Cer 15:1;O2/15:0

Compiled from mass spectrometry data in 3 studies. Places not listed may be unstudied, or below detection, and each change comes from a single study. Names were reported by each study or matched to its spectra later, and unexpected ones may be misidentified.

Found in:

- HCT116 spheroids (Homo sapiens): 1 study
- HT-29 spheroids (Homo sapiens): 1 study
- U2OS cells (Homo sapiens): 1 study
- bone marrow-derived macrophages (Mus musculus): 1 study

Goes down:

- bone marrow-derived macrophages from mice; LPS plus IFNγ vs untreated: 2.3x (n=4)